Title: Equus caballus DHDH Dihydrodiol dehydrogenase

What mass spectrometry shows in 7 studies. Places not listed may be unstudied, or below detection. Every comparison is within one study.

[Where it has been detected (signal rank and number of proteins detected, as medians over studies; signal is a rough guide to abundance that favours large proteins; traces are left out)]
  articular cartilage [rank 480 of 3000 (1 study)]
  deep digital flexor tendon [rank 890 of 3900 (1 study)]
  right atrium [rank 940 of 3900 (2 studies, 880 to 990)]
  common digital extensor tendon [rank 1000 of 3800 (1 study)]
  superficial digital flexor tendon [rank 1200 of 4600 (1 study)]
  right ventricle [rank 1300 of 4600 (1 study)]
  left ventricle [rank 1200 of 3600 (2 studies, 920 to 1600)]
  left atrium [rank 1200 of 3100 (3 studies, 860 to 1300)]
  endometrium [rank 1000 of 2000 (1 study)]
  myofibroblasts [rank 1400 of 3200 (1 study)]